## Plasmodium falciparum PF3D7_1432100 (Voltage-dependent anion-selective channel protein, putative) [Q8ILE3]

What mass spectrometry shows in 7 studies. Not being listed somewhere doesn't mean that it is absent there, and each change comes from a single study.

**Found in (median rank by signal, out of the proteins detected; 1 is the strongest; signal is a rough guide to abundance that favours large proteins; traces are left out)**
- gametocytes | rank 120 of 4300 (1 study)
- cultured cells | rank 170 of 3500 (3 studies, 82 to 240)
- asexual blood stage (Plasmodium falciparum with Homo sapiens) | rank 350 of 5900 (1 study)
- stage V gametocytes | rank 290 of 2300 (1 study)
- cultured cells (Plasmodium falciparum with Homo sapiens) | rank 940 of 2500 (1 study)

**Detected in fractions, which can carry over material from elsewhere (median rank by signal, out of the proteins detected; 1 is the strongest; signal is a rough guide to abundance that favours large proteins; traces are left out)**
- gametocytes, 35-45% sucrose fraction | rank 22 of 1700 (1 study)
- gametocytes, 45-60% sucrose fraction | rank 34 of 1700 (1 study)
- gametocytes, 25-35% sucrose fraction | rank 49 of 1600 (1 study)